## hap-1 (Inosine triphosphate pyrophosphatase) in Caenorhabditis elegans

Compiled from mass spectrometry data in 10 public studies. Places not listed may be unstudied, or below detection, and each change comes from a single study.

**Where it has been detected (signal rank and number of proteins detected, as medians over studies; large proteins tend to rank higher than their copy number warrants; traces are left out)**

whole animal	rank 2000 of 5200 (2 studies, 1200 to 2800)
young adult	rank 2200 of 4900 (1 study)
whole body	rank 2700 of 5100 (5 studies, 2300 to 3300)
whole organism	rank 2700 of 4500 (2 studies, 2200 to 3200)

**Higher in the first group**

daf-2(e1370) vs wild type, both at day 15 of adulthood, in whole adult C. elegans worms: 4.5-fold (n=4)
ncl-1 RNAi vs control RNAi at adult day 6, in whole adult Caenorhabditis elegans worms fed E. coli HT115: 1.7-fold (n=5)